# MGAL_10B057599 – RRM domain-containing protein in Mytilus galloprovincialis [A0A8B6C968]

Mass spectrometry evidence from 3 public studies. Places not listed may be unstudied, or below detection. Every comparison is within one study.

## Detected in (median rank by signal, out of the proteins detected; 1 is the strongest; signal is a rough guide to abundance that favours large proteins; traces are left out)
* hemocytes — rank 360 of 1100 (1 study)
* gill — rank 980 of 3600 (1 study)
* oocytes — rank 920 of 2700 (1 study)